# Il5ra, Interleukin-5 receptor subunit alpha, Mus musculus

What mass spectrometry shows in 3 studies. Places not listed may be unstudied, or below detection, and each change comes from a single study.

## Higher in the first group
- B cells purified from lymph nodes of adult C57BL/6 mice; anti-CD40 + IL-4 (40 h) vs naive: quantified only in CD40 + IL-4 (n=3)
- B cells purified from lymph nodes of adult C57BL/6 mice; anti-IgM + anti-CD40 + IL-4 (40 h) vs naive: quantified only in IgM + CD40 + IL-4 (n=3)

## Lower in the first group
- splenic B cells from Cd23-cre mice activated for 24 h on CD40L-expressing feeder cells with IL-4; Eif4a1 knockout vs wild type: 3.2-fold (n=3)
- cultured Kras-driven mouse cancer cells (PMXS vector control line); 24 h starvation vs untreated: 2-fold (n=3)